# Bordetella pertussis uppP Undecaprenyl-diphosphatase

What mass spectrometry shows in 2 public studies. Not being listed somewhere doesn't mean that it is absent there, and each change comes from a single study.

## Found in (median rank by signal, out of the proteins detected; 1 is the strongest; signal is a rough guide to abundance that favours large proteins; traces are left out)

• cultured cells | no. 1300 of 2300 (1 study)

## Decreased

• iron-depleted vs iron-replete medium, wild type, in Bordetella pertussis Tohama I cultured in Steiner-Scholte medium: quantified only in WT iron-replete (n=4)
• iron-depleted vs iron-replete medium, hfq mutant, in Bordetella pertussis Tohama I cultured in Steiner-Scholte medium: quantified only in hfq mutant iron-replete (n=4)